pstA, Phosphate transport system permease protein PstA, Pseudomonas aeruginosa [Q9HTJ5]

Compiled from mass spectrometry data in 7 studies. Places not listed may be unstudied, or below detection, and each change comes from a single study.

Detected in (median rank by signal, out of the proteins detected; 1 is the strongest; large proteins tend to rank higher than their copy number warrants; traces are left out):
  cultured cells (Pseudomonas aeruginosa with Pseudomonas phage phiKZ); #1600 of 3300 (1 study)
  pellicle biofilm; #1200 of 1800 (1 study)
  cultured cells (Pseudomonas aeruginosa with Pseudomonas phage WCHPA-P1); #2000 of 3400 (1 study)
  cultured cells; #2500 of 4000 (4 studies, 1400 to 2900)

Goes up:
  carbenicillin (4 h) vs untreated 4 h control — Pseudomonas aeruginosa clinical isolate LESB58 grown in cation-adjusted Mueller-Hinton broth — 1.7× (n=4)